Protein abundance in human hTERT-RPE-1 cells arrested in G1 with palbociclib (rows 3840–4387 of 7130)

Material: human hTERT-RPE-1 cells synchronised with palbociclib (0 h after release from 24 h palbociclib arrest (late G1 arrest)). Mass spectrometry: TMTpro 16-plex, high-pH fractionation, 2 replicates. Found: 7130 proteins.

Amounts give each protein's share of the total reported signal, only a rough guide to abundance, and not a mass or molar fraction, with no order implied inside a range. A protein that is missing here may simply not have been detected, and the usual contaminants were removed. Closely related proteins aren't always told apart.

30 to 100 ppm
Putative protein-lysine deacylase ABHD14B (ABHD14B); Abl interactor 1 (ABI1); Actin-binding LIM protein 1 (ABLIM1); Actin, cytoplasmic 2 (ACTG1); Actin-related protein 8 (ACTR8); AF4/FMR2 family member 4 (AFF4); Protein argonaute-1 (AGO1); Aryl hydrocarbon receptor (AHR).
A-kinase anchor protein 17A (AKAP17A); RAC-beta serine/threonine-protein kinase (AKT2); Chitobiosyldiphosphodolichol beta-mannosyltransferase (ALG1); Alpha-1,3/1,6-mannosyltransferase ALG2 (ALG2); RNA demethylase ALKBH5 (ALKBH5); Angiomotin-like protein 2 (AMOTL2); Ankyrin repeat domain-containing protein 26 (ANKRD26); AP-3 complex subunit sigma-1 (AP3S1).
AP-4 complex subunit epsilon-1 (AP4E1); AP-5 complex subunit beta-1 (AP5B1); DNA dC->dU-editing enzyme APOBEC-3B (APOBEC3B); MICOS complex subunit MIC27 (APOOL); Serine/threonine-protein kinase A-Raf (ARAF); Rho guanine nucleotide exchange factor 10-like protein (ARHGEF10L); AT-rich interactive domain-containing protein 2 (ARID2); ADP-ribosylation factor-like protein 4C (ARL4C).
Arpin (ARPIN); Abnormal spindle-like microcephaly-associated protein (ASPM); Autophagy-related protein 9A (ATG9A); Sodium/potassium-transporting ATPase subunit alpha-3 (ATP1A3); ATP synthase F(1) complex subunit epsilon, mitochondrial (ATP5F1E); ATP synthase F(0) complex subunit C1, mitochondrial (ATP5MC1); V-type proton ATPase subunit F (ATP6V1F); Late secretory pathway protein AVL9 homolog (AVL9).
Beta-1,3-glucosyltransferase (B3GLCT); Beta-1,4-galactosyltransferase 1 (B4GALT1); 2-oxoisovalerate dehydrogenase subunit alpha, mitochondrial (BCKDHA); 2-oxoisovalerate dehydrogenase subunit beta, mitochondrial (BCKDHB); Biogenesis of lysosome-related organelles complex 1 subunit 1 (BLOC1S1); BMP-2-inducible protein kinase (BMP2K); Biorientation of chromosomes in cell division protein 1 (BOD1); BLOC-1-related complex subunit 5 (BORCS5).
Serine hydrolase BPHL (BPHL); BRCA1-associated protein (BRAP); Bromodomain-containing protein 3 (BRD3); BSD domain-containing protein 1 (BSDC1); Splicing factor Cactin (CACTIN); CDK2-associated and cullin domain-containing protein 1 (CACUL1); F-actin-uncapping protein LRRC16A (CARMIL1); Caskin-2 (CASKIN2).
Caspase-1 (CASP1); Chromobox protein homolog 8 (CBX8); Collagen and calcium-binding EGF domain-containing protein 1 (CCBE1); Mitochondrial potassium channel (CCDC51); Coiled-coil domain-containing protein 9 (CCDC9); Cyclin-K (CCNK); CD82 antigen (CD82); Cdc42 effector protein 1 (CDC42EP1).
Cyclin-dependent kinase 13 (CDK13); Cyclin-dependent kinase 16 (CDK16); CDK5 regulatory subunit-associated protein 2 (CDK5RAP2); Cyclin-dependent kinase 9 (CDK9); CDKN2AIP N-terminal-like protein (CDKN2AIPNL); Inactive glycosyltransferase 25 family member 3 (CERCAM); Chromatin assembly factor 1 subunit B (CHAF1B); Chromodomain-helicase-DNA-binding protein 8 (CHD8).
Protein cholesin (CHLSN); Charged multivesicular body protein 6 (CHMP6); Carbohydrate sulfotransferase 3 (CHST3); Chromosome transmission fidelity protein 18 homolog (CHTF18); CDGSH iron-sulfur domain-containing protein 1 (CISD1); Consortin (CNST); Conserved oligomeric Golgi complex subunit 6 (COG6); Coilin (COIL).
COMM domain-containing protein 1 (COMMD1); COMM domain-containing protein 3 (COMMD3); COMM domain-containing protein 6 (COMMD6); Heme A synthase COX15 (COX15); Cytochrome c oxidase copper chaperone (COX17); Cytochrome c oxidase subunit 6C (COX6C); Carboxypeptidase Q (CPQ); Cleavage and polyadenylation specificity factor subunit 7 (CPSF7).
Protein cereblon (CRBN); Protein disulfide isomerase CRELD1 (CRELD1); RNA polymerase II subunit A C-terminal domain phosphatase (CTDP1); Catenin alpha-2 (CTNNA2); Protein CUSTOS (CUSTOS); Dolichyl-diphosphooligosaccharide--protein glycosyltransferase subunit DAD1 (DAD1); Death-associated protein kinase 1 (DAPK1); Lipoamide acyltransferase component of branched-chain alpha-keto acid dehydrogenase complex, mitochondrial (DBT).
mRNA-decapping enzyme 1A (DCP1A); ATP-dependent RNA helicase DDX19B (DDX19B); Probable ATP-dependent RNA helicase DDX49 (DDX49); ATP-dependent RNA helicase DDX51 (DDX51); Probable ATP-dependent RNA helicase DDX60-like (DDX60L); Peroxisomal 2,4-dienoyl-CoA reductase [(3E)-enoyl-CoA-producing] (DECR2); 7-dehydrocholesterol reductase (DHCR7); Deoxyhypusine synthase (DHPS).
Dehydrogenase/reductase SDR family member 4 (DHRS4); DNA methyltransferase 1-associated protein 1 (DMAP1); Dystrophin (DMD); DnaJ homolog subfamily C member 17 (DNAJC17); DnaJ homolog subfamily C member 21 (DNAJC21); Deoxyribonuclease-2-alpha (DNASE2); Dedicator of cytokinesis protein 4 (DOCK4); Protein C-mannosyl-transferase DPY19L1 (DPY19L1).
Protein dpy-30 homolog (DPY30); Protein Dr1 (DR1); Dysbindin (DTNBP1); Dynein light chain Tctex-type 1 (DYNLT1); Extracellular matrix protein 1 (ECM1); Elongation factor 1-alpha 2 (EEF1A2); ELMO domain-containing protein 2 (ELMOD2); Elongator complex protein 6 (ELP6).
ER membrane protein complex subunit 3 (EMC3); Epithelial membrane protein 3 (EMP3); Histone acetyltransferase p300 (EP300); Protein 4.1 (EPB41); Ephrin type-B receptor 4 (EPHB4); GTPase Era, mitochondrial (ERAL1); Receptor tyrosine-protein kinase erbB-2 (ERBB2); DNA repair endonuclease XPF (ERCC4).
DNA excision repair protein ERCC-5 (ERCC5); DNA excision repair protein ERCC-6 (ERCC6); 3'-5' exoribonuclease 1 (ERI1); ERI1 exoribonuclease 3 (ERI3); Splicing factor ESS-2 homolog (ESS2); EVI5-like protein (EVI5L); Exosome complex component RRP41 (EXOSC4); Fatty acid desaturase 3 (FADS3).
Protein FAM118B (FAM118B); Protein FAM136A (FAM136A); Protein FAM171A1 (FAM171A1); Fatty acyl-CoA reductase 1 (FAR1); Phenylalanine--tRNA ligase, mitochondrial (FARS2); FAST kinase domain-containing protein 5, mitochondrial (FASTKD5); F-box only protein 38 (FBXO38); F-BAR and double SH3 domains protein 1 (FCHSD1).
Tyrosine-protein kinase Fer (FER); Four and a half LIM domains protein 3 (FHL3); Peptidyl-prolyl cis-trans isomerase FKBP1A (FKBP1A); Formin-like protein 2 (FMNL2); Ketosamine-3-kinase (FN3KRP); Formin-binding protein 4 (FNBP4); Fos-related antigen 1 (FOSL1); Forkhead box protein C2 (FOXC2).
tRNA (cytidine(32)/guanosine(34)-2'-O)-methyltransferase (FTSJ1); GDP-fucose protein O-fucosyltransferase 4 (FUT11); Frataxin, mitochondrial (FXN); Galactose-1-phosphate uridylyltransferase (GALT); Ganglioside-induced differentiation-associated protein 2 (GDAP2); Ribosome-releasing factor 2, mitochondrial (GFM2); ADP-ribosylation factor-binding protein GGA2 (GGA2); Glycine dehydrogenase (decarboxylating), mitochondrial (GLDC).
mRNA export factor GLE1 (GLE1); Guanine nucleotide-binding protein G(q) subunit alpha (GNAQ); Guanine nucleotide-binding protein G(I)/G(S)/G(O) subunit gamma-5 (GNG5); Glucosamine-6-phosphate deaminase 2 (GNPDA2); Golgin subfamily A member 7 (GOLGA7); RAB6-interacting golgin (GORAB); G protein-regulated inducer of neurite outgrowth 1 (GPRIN1); G-protein-signaling modulator 1 (GPSM1).
Alanine aminotransferase 2 (GPT2); Phospholipid hydroperoxide glutathione peroxidase GPX4 (GPX4); Protein Aster-A (GRAMD1A); Beta-adrenergic receptor kinase 1 (GRK2); Glycogen synthase kinase-3 alpha (GSK3A); Eukaryotic peptide chain release factor GTP-binding subunit ERF3B (GSPT2); Glutathione S-transferase Mu 1 (GSTM1); General transcription factor IIH subunit 1 (GTF2H1).
General transcription factor 3C polypeptide 2 (GTF3C2); Guanylate kinase (GUK1); Histone H2A.V (H2AZ2); Histone H3.3 (H3-3A); Histone H3-7 (H3-7); HAUS augmin-like complex subunit 5 (HAUS5); 5'-deoxynucleotidase HDDC2 (HDDC2); Hepatoma-derived growth factor-related protein 3 (HDGFL3).
Probable helicase with zinc finger domain (HELZ); HLA class I histocompatibility antigen, B alpha chain (HLA-B); HLA class I histocompatibility antigen, C alpha chain (HLA-C); Biotin--protein ligase (HLCS); High mobility group nucleosome-binding domain-containing protein 4 (HMGN4); BLOC-2 complex member HPS3 (HPS3); HCLS1-binding protein 3 (HS1BP3); Heat shock factor protein 1 (HSF1).
Heat shock protein beta-8 (HSPB8); Isoamyl acetate-hydrolyzing esterase 1 homolog (IAH1); Antiviral innate immune response effector IFIT1 (IFIT1); Intraflagellar transport protein 25 homolog (IFT25); Inositol polyphosphate-4-phosphatase type I A (INPP4A); Inositol polyphosphate-5-phosphatase A (INPP5A); Integrator complex subunit 14 (INTS14); Interleukin-1 receptor-associated kinase 1 (IRAK1).
Iron-sulfur cluster assembly 2 homolog, mitochondrial (ISCA2); Iron-sulfur cluster assembly enzyme ISCU (ISCU); Ubiquitin-like protein ISG15 (ISG15); Isochorismatase domain-containing protein 1 (ISOC1); T-cell immunomodulatory protein (ITFG1); Influenza virus NS1A-binding protein (IVNS1ABP); Probable JmjC domain-containing histone demethylation protein 2C (JMJD1C); Transcription factor JunD (JUND).
BTB/POZ domain-containing protein KCTD3 (KCTD3); Kelch-like ECH-associated protein 1 (KEAP1); Dyslexia-associated protein KIAA0319-like protein (KIAA0319L); Sickle tail protein homolog (KIAA1217); Kinesin-like protein KIF21A (KIF21A); Kinesin-associated protein 3 (KIFAP3); Kinesin-like protein KIFC1 (KIFC1); DNA/RNA-binding protein KIN17 (KIN).
Kelch-like protein 22 (KLHL22); Kelch-like protein 5 (KLHL5); Histone-lysine N-methyltransferase 2D (KMT2D); Ragulator complex protein LAMTOR1 (LAMTOR1); La-related protein 6 (LARP6); Leucine carboxyl methyltransferase 1 (LCMT1); Galectin-8 (LGALS8); Leiomodin-1 (LMOD1).
Protein-lysine 6-oxidase (LOX); Lysophosphatidic acid receptor 1 (LPAR1); Acyl-CoA:lysophosphatidylglycerol acyltransferase 1 (LPGAT1); Volume-regulated anion channel subunit LRRC8C (LRRC8C); Protein LSM12 (LSM12); Tyrosine-protein kinase Lyn (LYN); Lysophospholipase-like protein 1 (LYPLAL1); Core histone macro-H2A.2 (MACROH2A2).
Mitotic spindle assembly checkpoint protein MAD2A (MAD2L1); MAP kinase-activating death domain protein (MADD); Protein MAK16 homolog (MAK16); Epididymis-specific alpha-mannosidase (MAN2B2); Alpha-mannosidase 2C1 (MAN2C1); Mitogen-activated protein kinase 12 (MAPK12); Mitogen-activated protein kinase-binding protein 1 (MAPKBP1); E3 ubiquitin-protein ligase MARCHF5 (MARCHF5).
Methyl-CpG-binding domain protein 2 (MBD2); Methyl-CpG-binding domain protein 3 (MBD3); Acyl-coenzyme A thioesterase MBLAC2 (MBLAC2); Malonyl-CoA-acyl carrier protein transacylase, mitochondrial (MCAT); Methylcrotonoyl-CoA carboxylase subunit alpha, mitochondrial (MCCC1); Calcium uniporter regulatory subunit MCUb, mitochondrial (MCUB); Enoyl-[acyl-carrier-protein] reductase, mitochondrial (MECR); Mediator of RNA polymerase II transcription subunit 24 (MED24).
Mediator of RNA polymerase II transcription subunit 4 (MED4); Mediator of RNA polymerase II transcription subunit 8 (MED8); Myocyte-specific enhancer factor 2D (MEF2D); Menin (MEN1); tRNA (guanine-N(7)-)-methyltransferase (METTL1); RNA N(6)-adenosine-methyltransferase METTL16 (METTL16); rRNA N(6)-adenosine-methyltransferase METTL5 (METTL5); Major facilitator superfamily domain-containing protein 10 (MFSD10).
Alpha-1,3-mannosyl-glycoprotein 2-beta-N-acetylglucosaminyltransferase (MGAT1); Alpha-1,6-mannosyl-glycoprotein 2-beta-N-acetylglucosaminyltransferase (MGAT2); Protein MIX23 (MIX23); Muskelin (MKLN1); Mortality factor 4-like protein 1 (MORF4L1); Mortality factor 4-like protein 2 (MORF4L2); Mannose-P-dolichol utilization defect 1 protein (MPDU1); 55 kDa erythrocyte membrane protein (MPP1).
Myelin protein zero-like protein 1 (MPZL1); Large ribosomal subunit protein uL16m (MRPL16); Large ribosomal subunit protein bL17m (MRPL17); Large ribosomal subunit protein uL2m (MRPL2); Large ribosomal subunit protein uL3m (MRPL3); Large ribosomal subunit protein uL4m (MRPL4); Large ribosomal subunit protein mL48 (MRPL48); Large ribosomal subunit protein mL53 (MRPL53).
Large ribosomal subunit protein mL63 (MRPL57); Small ribosomal subunit protein uS10m (MRPS10); Small ribosomal subunit protein bS16m (MRPS16); Small ribosomal subunit protein bS1m (MRPS28); Large ribosomal subunit protein mL65 (MRPS30); Ribosome-recycling factor, mitochondrial (MRRF); Mitochondrial peptide methionine sulfoxide reductase (MSRA); Methionine-R-sulfoxide reductase B3 (MSRB3).
Metallothionein-1E (MT1E); 5-formyltetrahydrofolate cyclo-ligase (MTHFS); Translation initiation factor IF-2, mitochondrial (MTIF2); Myotubularin-related protein 10 (MTMR10); Metaxin-2 (MTX2); Multivesicular body subunit 12A (MVB12A); Myosin-14 (MYH14); N-alpha-acetyltransferase 30 (NAA30).
NAD kinase 2, mitochondrial (NADK2); Alpha-N-acetylgalactosaminidase (NAGA); Probable N-acetyltransferase 14 (NAT14); Neurobeachin-like protein 1 (NBEAL1); Nuclear cap-binding protein subunit 3 (NCBP3); NCK-interacting protein with SH3 domain (NCKIPSD); Nuclear receptor coactivator 4 (NCOA4); Nuclear receptor coactivator 6 (NCOA6).
Nuclear receptor coactivator 7 (NCOA7); Protein NDRG1 (NDRG1); NADH dehydrogenase [ubiquinone] 1 alpha subcomplex subunit 13 (NDUFA13); NADH dehydrogenase [ubiquinone] 1 alpha subcomplex subunit 6 (NDUFA6); NADH dehydrogenase [ubiquinone] 1 beta subcomplex subunit 6 (NDUFB6); NADH dehydrogenase [ubiquinone] 1 beta subcomplex subunit 7 (NDUFB7); NADH dehydrogenase [ubiquinone] 1 beta subcomplex subunit 9 (NDUFB9); NADH dehydrogenase [ubiquinone] iron-sulfur protein 4, mitochondrial (NDUFS4).
NADH dehydrogenase [ubiquinone] iron-sulfur protein 8, mitochondrial (NDUFS8); Ubiquitin-like protein NEDD8 (NEDD8); Peptide-N(4)-(N-acetyl-beta-glucosaminyl)asparagine amidase (NGLY1); H/ACA ribonucleoprotein complex subunit 2 (NHP2); 60S ribosome subunit biogenesis protein NIP7 homolog (NIP7); Protein NipSnap homolog 1 (NIPSNAP1); Nischarin (NISCH); NF-kappa-B inhibitor-interacting Ras-like protein 1 (NKIRAS1).
Putative nucleoside diphosphate kinase (NME2P1); NmrA-like family domain-containing protein 1 (NMRAL1); Nuclear receptor subfamily 2 group C member 2 (NR2C2); Nuclear receptor-binding factor 2 (NRBF2); Protein FAN (NSMAF); Non-structural maintenance of chromosomes element 1 homolog (NSMCE1); Nucleoporin NUP35 (NUP35); Nucleoporin Nup43 (NUP43).
Overexpressed in colon carcinoma 1 protein (OCC1); Outer dense fiber protein 2 (ODF2); Protein odr-4 homolog (ODR4); Origin recognition complex subunit 4 (ORC4); Origin recognition complex subunit 5 (ORC5); tRNA N6-adenosine threonylcarbamoyltransferase (OSGEP); OTU domain-containing protein 7B (OTUD7B); Oxidation resistance protein 1 (OXR1).
Polyadenylate-binding protein 2 (PABPN1); Serine/threonine-protein kinase PAK 4 (PAK4); PAX3- and PAX7-binding protein 1 (PAXBP1); Propionyl-CoA carboxylase alpha chain, mitochondrial (PCCA); Propionyl-CoA carboxylase beta chain, mitochondrial (PCCB); Pre-mRNA cleavage complex 2 protein Pcf11 (PCF11); PDZ and LIM domain protein 2 (PDLIM2); Peflin (PEF1).
Xaa-Pro dipeptidase (PEPD); Peroxisomal ATPase PEX1 (PEX1); Peroxisomal membrane protein 11B (PEX11B); PHD finger protein 14 (PHF14); PHD finger protein 23 (PHF23); PH domain leucine-rich repeat-containing protein phosphatase 1 (PHLPP1); 14 kDa phosphohistidine phosphatase (PHPT1); Progesterone-induced-blocking factor 1 (PIBF1).
GPI-anchor transamidase component PIGT (PIGT); PIH1 domain-containing protein 1 (PIH1D1); Phosphatidylinositol 5-phosphate 4-kinase type-2 alpha (PIP4K2A); Phosphatidylinositol 5-phosphate 4-kinase type-2 gamma (PIP4K2C); Lysosomal phospholipase A and acyltransferase (PLA2G15); Putative phospholipase B-like 2 (PLBD2); Pleckstrin homology domain-containing family G member 3 (PLEKHG3); Plexin-A4 (PLXNA4).
Paraneoplastic antigen Ma1 (PNMA1); RNA-binding protein PNO1 (PNO1); DNA-directed RNA polymerases I and III subunit RPAC2 (POLR1D); DNA-directed RNA polymerases I, II, and III subunit RPABC1 (POLR2E); DNA-directed RNA polymerases I, II, and III subunit RPABC5 (POLR2L); DNA-directed RNA polymerase III subunit RPC3 (POLR3C); DNA-directed RNA polymerase III subunit RPC5 (POLR3E); DNA-directed RNA polymerase, mitochondrial (POLRMT).
Nuclear envelope pore membrane protein POM 121C (POM121C); Protoporphyrinogen oxidase (PPOX); Serine/threonine-protein phosphatase PP1-gamma catalytic subunit (PPP1CC); Protein phosphatase 1 regulatory subunit 37 (PPP1R37); Serine/threonine-protein phosphatase 2A 56 kDa regulatory subunit alpha isoform (PPP2R5A); Serine/threonine-protein phosphatase 2A 56 kDa regulatory subunit gamma isoform (PPP2R5C); Serine/threonine-protein phosphatase 2B catalytic subunit beta isoform (PPP3CB); Serine/threonine-protein phosphatase 4 catalytic subunit (PPP4C).
Serine/threonine-protein phosphatase 4 regulatory subunit 3B (PPP4R3B); Polyglutamine-binding protein 1 (PQBP1); Protein regulator of cytokinesis 1 (PRC1); 5'-AMP-activated protein kinase subunit beta-1 (PRKAB1); cAMP-dependent protein kinase catalytic subunit beta (PRKACB); 5'-AMP-activated protein kinase subunit gamma-1 (PRKAG1); Protein kinase C iota type (PRKCI); Serine/threonine-protein kinase D1 (PRKD1).
Pre-mRNA-splicing factor 38A (PRPF38A); Protein Largen (PRR16); Protein prune homolog 2 (PRUNE2); Proteasome subunit beta type-8 (PSMB8); Proteasome assembly chaperone 2 (PSMG2); Phosphatidylinositol 3,4,5-trisphosphate 3-phosphatase and dual-specificity protein phosphatase PTEN (PTEN); Peptidyl-tRNA hydrolase 2, mitochondrial (PTRH2); PX domain-containing protein kinase-like protein (PXK).
Partner of Y14 and mago (PYM1); Queuine tRNA-ribosyltransferase accessory subunit 2 (QTRT2); R3H domain-containing protein 1 (R3HDM1); Ras-related protein Rab-11B (RAB11B); Ras-related protein Rab-22A (RAB22A); Ras-related protein Rab-8B (RAB8B); Ras-related protein Rab-9A (RAB9A); Rab9 effector protein with kelch motifs (RABEPK).
Rab GTPase-activating protein 1-like (RABGAP1L); Geranylgeranyl transferase type-2 subunit beta (RABGGTB); Guanine nucleotide exchange factor MSS4 (RABIF); E3 ubiquitin-protein ligase RAD18 (RAD18); UV excision repair protein RAD23 homolog A (RAD23A); RAF proto-oncogene serine/threonine-protein kinase (RAF1); Ras-related protein Rap-2b (RAP2B); Rap guanine nucleotide exchange factor 1 (RAPGEF1).
RNA-binding motif, single-stranded-interacting protein 3 (RBMS3); Rabenosyn-5 (RBSN); Retinol dehydrogenase 13 (RDH13); Rhophilin-2 (RHPN2); RAB7A-interacting MON1-CCZ1 complex subunit 1 (RIMOC1); E3 ubiquitin-protein transferase RMND5A (RMND5A); E3 ubiquitin-protein ligase RNF31 (RNF31); Replication protein A 32 kDa subunit (RPA2).
Large ribosomal subunit protein uL24 (RPL26); Pseudouridylate synthase RPUSD4, mitochondrial (RPUSD4); Ras-related GTP-binding protein C (RRAGC); Ribosomal RNA processing protein 36 homolog (RRP36); U3 small nucleolar RNA-interacting protein 2 (RRP9); Protein RUFY3 (RUFY3); RWD domain-containing protein 4 (RWDD4); SAM and SH3 domain-containing protein 1 (SASH1).
Syndecan-2 (SDC2); Syndecan-4 (SDC4); Serologically defined colon cancer antigen 8 (SDCCAG8); Splicing regulator SDE2 (SDE2); Serine dehydratase-like (SDSL); SEC14-like protein 2 (SEC14L2); Selenoprotein F (SELENOF); Sentrin-specific protease 3 (SENP3).
Shiftless antiviral inhibitor of ribosomal frameshifting protein (SHFL); Nucleotide exchange factor SIL1 (SIL1); Signal-induced proliferation-associated protein 1 (SIPA1); Signal-induced proliferation-associated 1-like protein 1 (SIPA1L1); NAD-dependent protein deacetylase sirtuin-1 (SIRT1); NAD-dependent protein deacetylase sirtuin-2 (SIRT2); Monocarboxylate transporter 1 (SLC16A1); Sodium-dependent phosphate transporter 1 (SLC20A1).
ADP/ATP translocase 1 (SLC25A4); Equilibrative nucleoside transporter 1 (SLC29A1); Proton-coupled zinc antiporter SLC30A9, mitochondrial (SLC30A9); Acetyl-coenzyme A transporter 1 (SLC33A1); Sodium bicarbonate cotransporter 3 (SLC4A7); Sodium/myo-inositol cotransporter (SLC5A3); Histone-lysine N-methyltransferase SMYD3 (SMYD3); Vacuolar-sorting protein SNF8 (SNF8).
Small nuclear ribonucleoprotein Sm D1 (SNRPD1); Small nuclear ribonucleoprotein Sm D3 (SNRPD3); Small nuclear ribonucleoprotein F (SNRPF); Sorting nexin-15 (SNX15); Nuclear body protein SP140-like protein (SP140L); Kinetochore protein Spc25 (SPC25); Spatacsin (SPG11); Mitochondrial inner membrane m-AAA protease component paraplegin (SPG7).
SPRY domain-containing protein 7 (SPRYD7); Protein SPT2 homolog (SPTY2D1); Proto-oncogene tyrosine-protein kinase Src (SRC); SRSF protein kinase 2 (SRPK2); Serine racemase (SRR); Serine/arginine-rich splicing factor 10 (SRSF10); Translocon-associated protein subunit delta (SSR4); RNA polymerase II subunit A C-terminal domain phosphatase SSU72 (SSU72).
STING ER exit protein (STEEP1); Serine/threonine-protein kinase 17A (STK17A); Serine/threonine-protein kinase 25 (STK25); Syntaxin-8 (STX8); Sulfite oxidase, mitochondrial (SUOX); Pre-mRNA-splicing factor SYF2 (SYF2); TGF-beta-activated kinase 1 and MAP3K7-binding protein 2 (TAB2); TRAF family member-associated NF-kappa-B activator (TANK).
Tax1-binding protein 1 (TAX1BP1); TBC1 domain family member 1 (TBC1D1); TBC1 domain family member 17 (TBC1D17); TGF-beta receptor type-1 (TGFBR1); THO complex subunit 5 (THOC5); THO complex subunit 6 (THOC6); Mitochondrial import inner membrane translocase subunit Tim10 (TIMM10); Mitochondrial import inner membrane translocase subunit Tim8 B (TIMM8B).
Transmembrane 9 superfamily member 1 (TM9SF1); Translation machinery-associated protein 7 (TMA7); Calcium load-activated calcium channel (TMCO1); Transmembrane and coiled-coil domain-containing protein 3 (TMCO3); Transmembrane protein 115 (TMEM115); Transmembrane protein 237 (TMEM237); Transmembrane protein 263 (TMEM263); Transmembrane protein 65 (TMEM65).
Thymosin beta-4 (TMSB4X); Thioredoxin-related transmembrane protein 4 (TMX4); Tumor necrosis factor alpha-induced protein 2 (TNFAIP2); Tumor necrosis factor alpha-induced protein 8 (TNFAIP8); Tumor necrosis factor receptor superfamily member 10D (TNFRSF10D); TNFAIP3-interacting protein 1 (TNIP1); TOM1-like protein 1 (TOM1L1); Mitochondrial import receptor subunit TOM6 homolog (TOMM6).
DNA topoisomerase 3-beta-1 (TOP3B); TRAF3-interacting protein 1 (TRAF3IP1); Trafficking protein particle complex subunit 10 (TRAPPC10); Trafficking protein particle complex subunit 5 (TRAPPC5); Trafficking protein particle complex subunit 9 (TRAPPC9); Transcription intermediary factor 1-alpha (TRIM24); Telomerase RNA component interacting RNase (TRIR); tRNA (guanine(10)-N(2))-methyltransferase TRMT11 (TRMT11).
tRNA (uracil-5-)-methyltransferase homolog A (TRMT2A); TSC22 domain family protein 1 (TSC22D1); TSC22 domain family protein 4 (TSC22D4); tRNA-splicing endonuclease subunit Sen34 (TSEN34); Tetraspanin-14 (TSPAN14); Tetratricopeptide repeat protein 13 (TTC13); Tetratricopeptide repeat protein 19, mitochondrial (TTC19); Transcription termination factor 2 (TTF2).
TELO2-interacting protein 1 homolog (TTI1); Gamma-tubulin complex component 6 (TUBGCP6); Terminal uridylyltransferase 4 (TUT4); Thioredoxin-like protein 4A (TXNL4A); Thioredoxin reductase 2, mitochondrial (TXNRD2); S-adenosyl-L-methionine-dependent tRNA 4-demethylwyosine synthase TYW1 (TYW1); Ubiquitin-ribosomal protein eL40 fusion protein (UBA52); Ubiquitin-like modifier-activating enzyme 7 (UBA7).
Ubiquitin-conjugating enzyme E2 E3 (UBE2E3); Ubiquitin-conjugating enzyme E2 G1 (UBE2G1); Ubiquitin-conjugating enzyme E2 J1 (UBE2J1); Ubiquitin-conjugating enzyme E2 Q1 (UBE2Q1); Ubiquitin-conjugating enzyme E2 variant 2 (UBE2V2); Ubiquitin-like protein 7 (UBL7); Upstream-binding protein 1 (UBP1); Uridine-cytidine kinase-like 1 (UCKL1).
Ufm1-specific protease 2 (UFSP2); BRCA1-A complex subunit RAP80 (UIMC1); RING finger protein unkempt homolog (UNK); Ubiquitin carboxyl-terminal hydrolase 32 (USP32); rRNA-processing protein UTP23 homolog (UTP23); Vang-like protein 1 (VANGL1); Valine--tRNA ligase, mitochondrial (VARS2); Vasorin (VASN).
Intermembrane lipid transfer protein VPS13B (VPS13B); Vacuolar protein sorting-associated protein 26C (VPS26C); Vacuolar protein-sorting-associated protein 36 (VPS36); Vacuolar protein sorting-associated protein 52 homolog (VPS52); Vesicle transport through interaction with t-SNAREs homolog 1B (VTI1B); WASH complex subunit 2A (WASHC2A); WASH complex subunit 3 (WASHC3); WW domain-binding protein 4 (WBP4).
WD repeat-containing protein 55 (WDR55); WD repeat, SAM and U-box domain-containing protein 1 (WDSUB1); WAS/WASL-interacting protein family member 2 (WIPF2); WD repeat domain phosphoinositide-interacting protein 2 (WIPI2); DNA repair protein XRCC4 (XRCC4); YTH domain-containing family protein 1 (YTHDF1); Zinc finger CCHC domain-containing protein 24 (ZCCHC24); Palmitoyltransferase ZDHHC13 (ZDHHC13).
Palmitoyltransferase ZDHHC17 (ZDHHC17); Palmitoyltransferase ZDHHC5 (ZDHHC5); Zinc finger E-box-binding homeobox 1 (ZEB1); Abscission/NoCut checkpoint regulator (ZFYVE19); Zinc fingers and homeoboxes protein 2 (ZHX2); MYND-type zinc finger-containing chromatin reader ZMYND8 (ZMYND8); Zinc finger protein 148 (ZNF148); Zinc finger protein 668 (ZNF668).
Zinc finger protein 800 (ZNF800); Zinc finger HIT domain-containing protein 2 (ZNHIT2); Box C/D snoRNA protein 1 (ZNHIT6); Protein zyg-11 homolog B (ZYG11B).